== Ttf1 (Homeobox protein Nkx-2.1), Rattus norvegicus ==

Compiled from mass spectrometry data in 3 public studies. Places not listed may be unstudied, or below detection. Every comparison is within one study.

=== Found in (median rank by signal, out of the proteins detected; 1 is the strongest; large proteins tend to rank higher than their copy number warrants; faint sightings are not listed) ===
- heart primordium | no. 4300 of 7200 (1 study)
- primitive heart tube | no. 4700 of 7100 (1 study)

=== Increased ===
- 1 day of differentiation vs undifferentiated myoblasts, in membrane-enriched fraction of rat L6 myoblast cell line differentiated into myotubes: 1.5x (n=3)
- 3 days of differentiation vs undifferentiated myoblasts, in membrane-enriched fraction of rat L6 myoblast cell line differentiated into myotubes: 1.6x (n=3)
- 7-day myotubes vs undifferentiated myoblasts, in membrane-enriched fraction of rat L6 myoblast cell line differentiated into myotubes: 2.3x (n=3)

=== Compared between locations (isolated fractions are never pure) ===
- nucleus vs total lysate, in Rattus norvegicus INS-1E cells: 7.5x higher (n=3)